# Cytochrome c, class I (Fjoh_1634) in Flavobacterium johnsoniae

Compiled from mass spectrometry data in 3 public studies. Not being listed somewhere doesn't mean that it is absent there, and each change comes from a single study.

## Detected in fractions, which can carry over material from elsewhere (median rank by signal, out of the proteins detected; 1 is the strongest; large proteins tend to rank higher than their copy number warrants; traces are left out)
- cultured cells, membranes: #46 of 1700 (2 studies, 43 to 48)
- cultured cells, outer membrane: #200 of 1800 (1 study)
- cultured cells, soluble fraction: #270 of 2400 (1 study)